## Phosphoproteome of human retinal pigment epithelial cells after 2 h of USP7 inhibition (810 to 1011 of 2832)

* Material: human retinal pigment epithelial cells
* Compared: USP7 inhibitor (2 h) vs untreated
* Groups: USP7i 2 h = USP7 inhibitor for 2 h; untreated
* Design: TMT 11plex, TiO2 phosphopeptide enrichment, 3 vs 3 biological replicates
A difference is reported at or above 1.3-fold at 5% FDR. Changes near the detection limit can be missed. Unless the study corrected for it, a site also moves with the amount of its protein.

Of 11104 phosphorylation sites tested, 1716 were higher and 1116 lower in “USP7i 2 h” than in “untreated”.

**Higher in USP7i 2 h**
RIF1 S2260 (Telomere-associated protein RIF1) [Q5UIP0]: 1.9x, 3/3 agree, q=0.004; AHNAK2 S5175 (Protein AHNAK2) [Q8IVF2]: 1.9x, 3/3 agree, q=8e-05; TTK S281 (Dual specificity protein kinase TTK) [P33981]: 1.9x, 3/3 agree, q=0.0004; SORBS3 S395 (Vinexin) [O60504]: 1.9x, 3/3 agree, q=0.001; GORASP2 T433 (Golgi reassembly-stacking protein 2) [Q9H8Y8]: 1.9x, 3/3 agree, q=2e-05; DCP2 S329 (m7GpppN-mRNA hydrolase) [Q8IU60]: 1.9x, 3/3 agree, q=0.003; COG8 S54 (Conserved oligomeric Golgi complex subunit 8) [Q96MW5]: 1.9x, 3/3 agree, q=6e-05; PRRC2B S168 (Protein PRRC2B) [Q5JSZ5]: 1.9x, 3/3 agree, q=0.0007; KANSL3 S511 and/or S515 (KAT8 regulatory NSL complex subunit 3) [Q9P2N6]: 1.9x, 3/3 agree, q=0.001; CBX5 S110 (Chromobox protein homolog 5) [P45973]: 1.9x, 3/3 agree, q=5e-05; EEF1A1P5/EEF1A1/EEF1A2 S454 (Putative elongation factor 1-alpha-like 3) [Q5VTE0]: 1.9x, 3/3 agree, q=0.003.
GRB10 T422 (Growth factor receptor-bound protein 10) [Q13322]: 1.9x, 3/3 agree, q=0.002; SERF2 S21 (Small EDRK-rich factor 2) [P84101]: 1.9x, 3/3 agree, q=0.004; HNRNPM S452 (Heterogeneous nuclear ribonucleoprotein M) [P52272]: 1.9x, 3/3 agree, q=0.002; DDX19A/DDX19B S85 (ATP-dependent RNA helicase DDX19A) [Q9NUU7]: 1.9x, 3/3 agree, q=0.0008; CFL1 S23 (Cofilin-1) [P23528]: 1.9x, 3/3 agree, q=3e-05; TNS3 S1149 (Tensin-3) [Q68CZ2]: 1.9x, 3/3 agree, q=0.0002; RASAL2 S663 (Ras GTPase-activating protein nGAP) [Q9UJF2]: 1.9x, 3/3 agree, q=7e-05; ARHGAP11A S868 (Rho GTPase-activating protein 11A) [Q6P4F7]: 1.9x, 3/3 agree, q=0.003; NOP2 S58 (28S rRNA (cytosine(4447)-C(5))-methyltransferase) [P46087]: 1.9x, 3/3 agree, q=0.002; AHNAK2 S4185 (Protein AHNAK2) [Q8IVF2]: 1.9x, 3/3 agree, q=0.0002; ARHGAP22 S437 (Rho GTPase-activating protein 22) [Q7Z5H3]: 1.9x, 3/3 agree, q=0.0004.
STK10 S13 (Serine/threonine-protein kinase 10) [O94804]: 1.9x, 3/3 agree, q=0.02; NUMA1 S1847 (Nuclear mitotic apparatus protein 1) [Q14980]: 1.9x, 3/3 agree, q=0.0008; MTMR12 S564 (Myotubularin-related protein 12) [Q9C0I1]: 1.9x, 3/3 agree, q=0.0005; CENPF S2900 (Centromere protein F) [P49454]: 1.9x, 3/3 agree, q=0.004; AHNAK2 S3408 (Protein AHNAK2) [Q8IVF2]: 1.9x, 3/3 agree, q=0.0001; HAUS8 S70 (HAUS augmin-like complex subunit 8) [Q9BT25]: 1.9x, 3/3 agree, q=0.0008; PHLDB1 S419 (Pleckstrin homology-like domain family B member 1) [Q86UU1]: 1.9x, 3/3 agree, q=4e-05; ABI2 S233 (Abl interactor 2) [Q9NYB9]: 1.9x, 3/3 agree, q=0.004; BCAP31 S216 (B-cell receptor-associated protein 31) [P51572]: 1.9x, 3/3 agree, q=0.002; REPS1 Y275 (RalBP1-associated Eps domain-containing protein 1) [Q96D71]: 1.9x, 3/3 agree, q=0.0005; PPP1R13L S280 (RelA-associated inhibitor) [Q8WUF5]: 1.9x, 3/3 agree, q=0.0002.
ARCN1 S259 (Coatomer subunit delta) [P48444]: 1.9x, 3/3 agree, q=0.0007; SERF2 S19 (Small EDRK-rich factor 2) [P84101]: 1.9x, 3/3 agree, q=0.0008; AKAP13 S2563 (A-kinase anchor protein 13) [Q12802]: 1.9x, 3/3 agree, q=5e-05; INPP5F S668 (Phosphatidylinositide phosphatase SAC2) [Q9Y2H2]: 1.9x, 3/3 agree, q=0.0006; TOP2B S1576 (DNA topoisomerase 2-beta) [Q02880]: 1.9x, 3/3 agree, q=0.0004; PRRC1 S209 (Protein PRRC1) [Q96M27]: 1.9x, 3/3 agree, q=0.0008; MARCKS S163 (Myristoylated alanine-rich C-kinase substrate) [P29966]: 1.9x, 3/3 agree, q=0.02; BCAR3 S383 (Breast cancer anti-estrogen resistance protein 3) [O75815]: 1.9x, 3/3 agree, q=0.0005; FLNB S1505 (Filamin-B) [O75369]: 1.9x, 3/3 agree, q=8e-05; RAI14 S296 (Ankycorbin) [Q9P0K7]: 1.9x, 3/3 agree, q=0.005; AHNAK2 S593 (Protein AHNAK2) [Q8IVF2]: 1.9x, 3/3 agree, q=0.0002.
CSDE1 T761 (Cold shock domain-containing protein E1) [O75534]: 1.9x, 3/3 agree, q=9e-05; EIF4G1 S1238 (Eukaryotic translation initiation factor 4 gamma 1) [Q04637]: 1.9x, 3/3 agree, q=0.0002; PPP2R5D S89 (Serine/threonine-protein phosphatase 2A 56 kDa regulatory subunit delta isoform) [Q14738]: 1.9x, 3/3 agree, q=0.0006; FRMD6 S371 (FERM domain-containing protein 6) [Q96NE9]: 1.9x, 3/3 agree, q=0.02; TLN1 S2338 (Talin-1) [Q9Y490]: 1.9x, 3/3 agree, q=0.0003; CKAP5 S1861 (Cytoskeleton-associated protein 5) [Q14008]: 1.9x, 3/3 agree, q=0.03; SBNO1 S794 (Protein strawberry notch homolog 1) [A3KN83]: 1.9x, 3/3 agree, q=0.04; RPL28 S92 (Large ribosomal subunit protein eL28) [P46779]: 1.9x, 3/3 agree, q=0.0008; UBE2J1 S184 (Ubiquitin-conjugating enzyme E2 J1) [Q9Y385]: 1.9x, 3/3 agree, q=0.0003; LRBA S1488 (Lipopolysaccharide-responsive and beige-like anchor protein) [P50851]: 1.9x, 3/3 agree, q=0.0002; TBC1D9B S407 (TBC1 domain family member 9B) [Q66K14]: 1.9x, 3/3 agree, q=4e-05.
TRRAP S2077 (Transformation/transcription domain-associated protein) [Q9Y4A5]: 1.9x, 3/3 agree, q=0.0009; RAPH1 S996 (Ras-associated and pleckstrin homology domains-containing protein 1) [Q70E73]: 1.9x, 3/3 agree, q=0.002; USP8 S641 (Ubiquitin carboxyl-terminal hydrolase 8) [P40818]: 1.9x, 3/3 agree, q=6e-05; H2AC14/H2AC12/H2AJ/… S2 (Histone H2A type 1-J) [Q99878]: 1.9x, 3/3 agree, q=0.007; MAP7D1 S70 (MAP7 domain-containing protein 1) [Q3KQU3]: 1.9x, 3/3 agree, q=4e-05; EMSY S1130 (BRCA2-interacting transcriptional repressor EMSY) [Q7Z589]: 1.9x, 3/3 agree, q=0.0001; MYCBP2 S2319 (E3 ubiquitin-protein ligase MYCBP2) [O75592]: 1.9x, 3/3 agree, q=0.001; CCDC86 S217 (Coiled-coil domain-containing protein 86) [Q9H6F5]: 1.9x, 3/3 agree, q=0.006; PPP1R18 S308 (Phostensin) [Q6NYC8]: 1.9x, 3/3 agree, q=0.0001; CETN2 S14 (Centrin-2) [P41208]: 1.9x, 3/3 agree, q=0.001; EIF4B S283 (Eukaryotic translation initiation factor 4B) [P23588]: 1.9x, 3/3 agree, q=0.0004.
ACIN1 S863 (Apoptotic chromatin condensation inducer in the nucleus) [Q9UKV3]: 1.9x, 3/3 agree, q=0.006; AHNAK S4995 (Neuroblast differentiation-associated protein AHNAK) [Q09666]: 1.9x, 3/3 agree, q=0.0003; MAST4 T1586 (Microtubule-associated serine/threonine-protein kinase 4) [O15021]: 1.9x, 3/3 agree, q=0.002; BAD S124 (Bcl2-associated agonist of cell death) [Q92934]: 1.9x, 3/3 agree, q=0.0007; CDC42EP1 T367 (Cdc42 effector protein 1) [Q00587]: 1.9x, 3/3 agree, q=0.002; AHNAK S5552 (Neuroblast differentiation-associated protein AHNAK) [Q09666]: 1.9x, 3/3 agree, q=0.0002; USP14 T235 (Ubiquitin carboxyl-terminal hydrolase 14) [P54578]: 1.9x, 3/3 agree, q=0.002; NEDD1 S493 (Protein NEDD1) [Q8NHV4]: 1.8x, 3/3 agree, q=0.003; TK1 S231 (Thymidine kinase, cytosolic) [P04183]: 1.8x, 3/3 agree, q=0.002; MAP1B S1801 (Microtubule-associated protein 1B) [P46821]: 1.8x, 3/3 agree, q=6e-05; RPL18 S130 (Large ribosomal subunit protein eL18) [Q07020]: 1.8x, 3/3 agree, q=0.03.
PXN S126 (Paxillin) [P49023]: 1.8x, 3/3 agree, q=0.0002; PYGB S8 (Glycogen phosphorylase, brain form) [P11216]: 1.8x, 3/3 agree, q=0.0006; TPX2 S738 (Targeting protein for Xklp2) [Q9ULW0]: 1.8x, 3/3 agree, q=0.006; AHNAK S379 (Neuroblast differentiation-associated protein AHNAK) [Q09666]: 1.8x, 3/3 agree, q=5e-05; TOP2A S1377 (DNA topoisomerase 2-alpha) [P11388]: 1.8x, 3/3 agree, q=9e-05; TRRAP S2083 (Transformation/transcription domain-associated protein) [Q9Y4A5]: 1.8x, 3/3 agree, q=0.002; WDR44 S342 (WD repeat-containing protein 44) [Q5JSH3]: 1.8x, 3/3 agree, q=0.0003; MLF2 S216 (Myeloid leukemia factor 2) [Q15773]: 1.8x, 3/3 agree, q=9e-05; NUP153 S330 (Nuclear pore complex protein Nup153) [P49790]: 1.8x, 3/3 agree, q=0.002; BCL9L S121 (B-cell CLL/lymphoma 9-like protein) [Q86UU0]: 1.8x, 3/3 agree, q=0.004; MYO9B T1346 (Unconventional myosin-IXb) [Q13459]: 1.8x, 3/3 agree, q=0.0004.
SH3KBP1 S587 (SH3 domain-containing kinase-binding protein 1) [Q96B97]: 1.8x, 3/3 agree, q=0.001; FRMD4A T897 (FERM domain-containing protein 4A) [Q9P2Q2]: 1.8x, 3/3 agree, q=0.002; NCBP3 S530 (Nuclear cap-binding protein subunit 3) [Q53F19]: 1.8x, 3/3 agree, q=0.001; CIRBP S159 (Cold-inducible RNA-binding protein) [Q14011]: 1.8x, 3/3 agree, q=0.004; HNRNPA3 S350 (Heterogeneous nuclear ribonucleoprotein A3) [P51991]: 1.8x, 3/3 agree, q=0.001; DPYSL3 S518 (Dihydropyrimidinase-related protein 3) [Q14195]: 1.8x, 3/3 agree, q=9e-05; SMTN S779 (Smoothelin) [P53814]: 1.8x, 3/3 agree, q=0.0006; RBPMS T12 (RNA-binding protein with multiple splicing) [Q93062]: 1.8x, 3/3 agree, q=0.0009; SRSF4/SRSF5/SRSF6 S113 (Serine/arginine-rich splicing factor 4) [Q08170]: 1.8x, 3/3 agree, q=0.001; MALT1 S42 (Mucosa-associated lymphoid tissue lymphoma translocation protein 1) [Q9UDY8]: 1.8x, 3/3 agree, q=8e-05; SLC2A1 T234 (Solute carrier family 2, facilitated glucose transporter member 1) [P11166]: 1.8x, 3/3 agree, q=0.0007.
MAP1B T1853 (Microtubule-associated protein 1B) [P46821]: 1.8x, 3/3 agree, q=0.0002; NCL T584 (Nucleolin) [P19338]: 1.8x, 3/3 agree, q=0.001.

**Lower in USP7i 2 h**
PLEKHA5 S596 (Pleckstrin homology domain-containing family A member 5) [Q9HAU0]: 1.6x, 3/3 agree, q=0.03; HERC1 S2720 (Probable E3 ubiquitin-protein ligase HERC1) [Q15751]: 1.6x, 3/3 agree, q=0.04; FANCD2 S1412 (Fanconi anemia group D2 protein) [Q9BXW9]: 1.6x, 3/3 agree, q=0.004; NPDC1 S229 (Neural proliferation differentiation and control protein 1) [Q9NQX5]: 1.6x, 3/3 agree, q=0.0003; POM121C/POM121 S2 (Nuclear envelope pore membrane protein POM 121C) [A8CG34]: 1.6x, 3/3 agree, q=0.0002; CLIP2 S42 (CAP-Gly domain-containing linker protein 2) [Q9UDT6]: 1.6x, 3/3 agree, q=0.002; RPS10/RPS10P5 T148 (Small ribosomal subunit protein eS10) [P46783]: 1.6x, 3/3 agree, q=0.001; STIM1 S257 (Stromal interaction molecule 1) [Q13586]: 1.6x, 3/3 agree, q=0.009; CARHSP1 S52 (Calcium-regulated heat-stable protein 1) [Q9Y2V2]: 1.6x, 3/3 agree, q=0.01; CASP8AP2 S567 (CASP8-associated protein 2) [Q9UKL3]: 1.6x, 3/3 agree, q=0.001; LARP1 S847 (La-related protein 1) [Q6PKG0]: 1.6x, 3/3 agree, q=0.04; VAPB S160 (Vesicle-associated membrane protein-associated protein B/C) [O95292]: 1.6x, 3/3 agree, q=0.004; GOLGA3 S983 (Golgin subfamily A member 3) [Q08378]: 1.6x, 3/3 agree, q=0.001; SEPTIN9 S80 (Septin-9) [Q9UHD8]: 1.6x, 3/3 agree, q=0.003; RPLP1 S104 (Large ribosomal subunit protein P1) [P05386]: 1.6x, 3/3 agree, q=0.03; EDC4 S583 (Enhancer of mRNA-decapping protein 4) [Q6P2E9]: 1.6x, 3/3 agree, q=0.0004; THRAP3 S320 (Thyroid hormone receptor-associated protein 3) [Q9Y2W1]: 1.6x, 3/3 agree, q=0.007; RMDN1 Y103 and/or T107 and/or Y109 (Regulator of microtubule dynamics protein 1) [Q96DB5]: 1.6x, 3/3 agree, q=0.02; BNC2 S403 (Zinc finger protein basonuclin-2) [Q6ZN30]: 1.6x, 3/3 agree, q=0.001; RIF1 S2144 (Telomere-associated protein RIF1) [Q5UIP0]: 1.6x, 3/3 agree, q=0.004; AKAP12 S120 (A-kinase anchor protein 12) [Q02952]: 1.6x, 3/3 agree, q=0.0005; TRIP10 T302 (Cdc42-interacting protein 4) [Q15642]: 1.6x, 3/3 agree, q=0.002; RPLP2 S105 (Large ribosomal subunit protein P2) [P05387]: 1.6x, 3/3 agree, q=0.03; RPP30 S251 (Ribonuclease P protein subunit p30) [P78346]: 1.6x, 3/3 agree, q=0.0008.
MAP2K2/MAP2K1 S226 (Dual specificity mitogen-activated protein kinase kinase 2) [P36507]: 1.6x, 3/3 agree, q=0.0004; LRCH4 S313 (Leucine-rich repeat and calponin homology domain-containing protein 4) [O75427]: 1.6x, 3/3 agree, q=0.006; MACO1 S332 (Macoilin) [Q8N5G2]: 1.6x, 3/3 agree, q=0.005; SEC61B S49 (Protein transport protein Sec61 subunit beta) [P60468]: 1.6x, 3/3 agree, q=0.003; MATR3 S604 (Matrin-3) [P43243]: 1.6x, 3/3 agree, q=0.0002; CAMSAP1 S1378 (Calmodulin-regulated spectrin-associated protein 1) [Q5T5Y3]: 1.6x, 3/3 agree, q=0.02; TRIP12 S1427 (E3 ubiquitin-protein ligase TRIP12) [Q14669]: 1.6x, 3/3 agree, q=0.0002; RRP1B S513 (Ribosomal RNA processing protein 1 homolog B) [Q14684]: 1.6x, 3/3 agree, q=0.0002; HNRNPUL2 S188 (Heterogeneous nuclear ribonucleoprotein U-like protein 2) [Q1KMD3]: 1.6x, 3/3 agree, q=0.0009; HSF1 T369 (Heat shock factor protein 1) [Q00613]: 1.6x, 3/3 agree, q=0.002; TFE3 S548 (Transcription factor E3) [P19532]: 1.6x, 3/3 agree, q=0.002; COL6A3 T2980 (Collagen alpha-3(VI) chain) [P12111]: 1.6x, 3/3 agree, q=0.05; EIF4G2 T397 (Eukaryotic translation initiation factor 4 gamma 2) [P78344]: 1.6x, 3/3 agree, q=0.02; RIOK2 S350 (Serine/threonine-protein kinase RIO2) [Q9BVS4]: 1.6x, 3/3 agree, q=0.002; PDCD11 S1360 (Protein RRP5 homolog) [Q14690]: 1.6x, 3/3 agree, q=0.007; FRMD6 S525 (FERM domain-containing protein 6) [Q96NE9]: 1.6x, 3/3 agree, q=0.0009; RPS6KA3/RPS6KA1/RPS6KA6 S227 (Ribosomal protein S6 kinase alpha-3) [P51812]: 1.6x, 3/3 agree, q=0.0006; H1-5 S189 (Histone H1.5) [P16401]: 1.6x, 3/3 agree, q=0.002; ENSA/ARPP19 S67 (Alpha-endosulfine) [O43768]: 1.6x, 3/3 agree, q=0.01; RPS6 S240 (Small ribosomal subunit protein eS6) [P62753]: 1.6x, 3/3 agree, q=0.0008; RPL18A S71 (Large ribosomal subunit protein eL20) [Q02543]: 1.6x, 3/3 agree, q=0.02; MKI67 S1376 (Proliferation marker protein Ki-67) [P46013]: 1.6x, 3/3 agree, q=0.0009; TOR1AIP1 S79 (Torsin-1A-interacting protein 1) [Q5JTV8]: 1.6x, 3/3 agree, q=0.001; ATRX S1527 (Transcriptional regulator ATRX) [P46100]: 1.6x, 3/3 agree, q=0.0002.
CKAP4 S26 (Cytoskeleton-associated protein 4) [Q07065]: 1.6x, 3/3 agree, q=0.004; UBN1 S493 (Ubinuclein-1) [Q9NPG3]: 1.6x, 3/3 agree, q=0.0006; IRF2BP2 S175 (Interferon regulatory factor 2-binding protein 2) [Q7Z5L9]: 1.6x, 3/3 agree, q=0.002; ADAM9 T735 (Disintegrin and metalloproteinase domain-containing protein 9) [Q13443]: 1.6x, 3/3 agree, q=0.008; TMEM245 S332 (Transmembrane protein 245) [Q9H330]: 1.6x, 3/3 agree, q=0.01; SUCO S1229 (SUN domain-containing ossification factor) [Q9UBS9]: 1.6x, 3/3 agree, q=0.01; CCNL2 S473 (Cyclin-L2) [Q96S94]: 1.6x, 3/3 agree, q=0.002; MAP4 S358 (Microtubule-associated protein 4) [P27816]: 1.6x, 3/3 agree, q=0.0007; LMNB1/LMNB2 S391 (Lamin-B1) [P20700]: 1.6x, 3/3 agree, q=0.004; PDS5B T1370 (Sister chromatid cohesion protein PDS5 homolog B) [Q9NTI5]: 1.6x, 3/3 agree, q=0.0003; XRCC1 S236 (DNA repair protein XRCC1) [P18887]: 1.6x, 3/3 agree, q=0.003; ITPRID2 S668 (Protein ITPRID2) [P28290]: 1.6x, 3/3 agree, q=0.004; SRRM2 S1519 (Serine/arginine repetitive matrix protein 2) [Q9UQ35]: 1.6x, 3/3 agree, q=0.002; MED1 S1481 and/or S1482 (Mediator of RNA polymerase II transcription subunit 1) [Q15648]: 1.6x, 3/3 agree, q=0.03; MARK2 S486 (Serine/threonine-protein kinase MARK2) [Q7KZI7]: 1.6x, 3/3 agree, q=0.001; LEMD2 S138 (LEM domain-containing protein 2) [Q8NC56]: 1.6x, 3/3 agree, q=0.001; MBD1 S311 (Methyl-CpG-binding domain protein 1) [Q9UIS9]: 1.6x, 3/3 agree, q=0.005; FAM83G S610 (Protein FAM83G) [A6ND36]: 1.6x, 3/3 agree, q=0.004; PHRF1 S936 (PHD and RING finger domain-containing protein 1) [Q9P1Y6]: 1.6x, 3/3 agree, q=0.0008; LMNB1/LMNB2 S393 (Lamin-B1) [P20700]: 1.5x, 3/3 agree, q=0.003; AKAP1 S107 (A-kinase anchor protein 1, mitochondrial) [Q92667]: 1.5x, 3/3 agree, q=0.007; LIG1 S76 (DNA ligase 1) [P18858]: 1.5x, 3/3 agree, q=0.001; SLU7 S215 (Pre-mRNA-splicing factor SLU7) [O95391]: 1.5x, 3/3 agree, q=0.0003; ARHGAP29 S1029 (Rho GTPase-activating protein 29) [Q52LW3]: 1.5x, 3/3 agree, q=0.0008.
MFAP1 S116 (Microfibrillar-associated protein 1) [P55081]: 1.5x, 3/3 agree, q=0.0004; FIP1L1 S259 (Pre-mRNA 3'-end-processing factor FIP1) [Q6UN15]: 1.5x, 3/3 agree, q=0.0007; CDK13 T494 (Cyclin-dependent kinase 13) [Q14004]: 1.5x, 3/3 agree, q=0.004; PPHLN1 S205 (Periphilin-1) [Q8NEY8]: 1.5x, 3/3 agree, q=0.0001; RSF1 S1277 (Remodeling and spacing factor 1) [Q96T23]: 1.5x, 3/3 agree, q=0.0005; MED19 S226 (Mediator of RNA polymerase II transcription subunit 19) [A0JLT2]: 1.5x, 3/3 agree, q=0.01; SRRM2 S782 (Serine/arginine repetitive matrix protein 2) [Q9UQ35]: 1.5x, 3/3 agree, q=0.0005; ZNF677 Y183 (Zinc finger protein 677) [Q86XU0]: 1.5x, 3/3 agree, q=0.02; AHNAK S572 (Neuroblast differentiation-associated protein AHNAK) [Q09666]: 1.5x, 3/3 agree, q=0.008; INCENP S103 (Inner centromere protein) [Q9NQS7]: 1.5x, 3/3 agree, q=0.002; ESF1 S657 (ESF1 homolog) [Q9H501]: 1.5x, 3/3 agree, q=0.0006; TRIP12 S1016 (E3 ubiquitin-protein ligase TRIP12) [Q14669]: 1.5x, 3/3 agree, q=0.0008; ZMYM4 S1542 and/or S1547 (Zinc finger MYM-type protein 4) [Q5VZL5]: 1.5x, 3/3 agree, q=0.0002; SYNJ1 S830 (Synaptojanin-1) [O43426]: 1.5x, 3/3 agree, q=0.02; DTL T516 (Denticleless protein homolog) [Q9NZJ0]: 1.5x, 3/3 agree, q=0.002; FLYWCH2 S21 (FLYWCH family member 2) [Q96CP2]: 1.5x, 3/3 agree, q=0.006; CAST S575 (Calpastatin) [P20810]: 1.5x, 3/3 agree, q=0.01; BAZ1B S423 (Tyrosine-protein kinase BAZ1B) [Q9UIG0]: 1.5x, 3/3 agree, q=0.0008; NSD2 S194 (Histone-lysine N-methyltransferase NSD2) [O96028]: 1.5x, 3/3 agree, q=0.001; DDX21 S71 (Nucleolar RNA helicase 2) [Q9NR30]: 1.5x, 3/3 agree, q=0.0003; PIK3C2A S338 (Phosphatidylinositol 4-phosphate 3-kinase C2 domain-containing subunit alpha) [O00443]: 1.5x, 3/3 agree, q=0.004; MTCL2 S1637 (Microtubule cross-linking factor 2) [O94964]: 1.5x, 3/3 agree, q=0.0008; H1-2 T146 (Histone H1.2) [P16403]: 1.5x, 3/3 agree, q=0.004; AHNAK S177 (Neuroblast differentiation-associated protein AHNAK) [Q09666]: 1.5x, 3/3 agree, q=0.002.
PLEKHA3 S211 (Pleckstrin homology domain-containing family A member 3) [Q9HB20]: 1.5x, 3/3 agree, q=0.003; RSF1 S1282 (Remodeling and spacing factor 1) [Q96T23]: 1.5x, 3/3 agree, q=0.0007; BAG3 S381 (BAG family molecular chaperone regulator 3) [O95817]: 1.5x, 3/3 agree, q=0.002; ARHGAP1 S223 (Rho GTPase-activating protein 1) [Q07960]: 1.5x, 3/3 agree, q=0.002; LMNB1/LMNB2 S395 (Lamin-B1) [P20700]: 1.5x, 3/3 agree, q=0.003.